== ZEAMMB73_Zm00001d036541 (Insect resistance2) in Zea mays ==

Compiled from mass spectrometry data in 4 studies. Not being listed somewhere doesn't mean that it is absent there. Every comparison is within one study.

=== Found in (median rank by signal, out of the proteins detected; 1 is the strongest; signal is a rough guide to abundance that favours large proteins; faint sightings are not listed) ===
* root: rank 300 of 1600 (2 studies, 270 to 320)
* root (Zea mays with Herbaspirillum seropedicae): rank 600 of 1000 (1 study)

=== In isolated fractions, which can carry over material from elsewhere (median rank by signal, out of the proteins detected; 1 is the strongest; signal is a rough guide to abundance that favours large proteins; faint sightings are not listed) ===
* root apoplast, apoplastic fluid: rank 280 of 1200 (1 study)

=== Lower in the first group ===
* roots of maize seedlings (var. Dekalb 7815) grown in CaCl2 solution | Herbaspirillum seropedicae HRC54 inoculation vs uninoculated | 1.8× (n=3)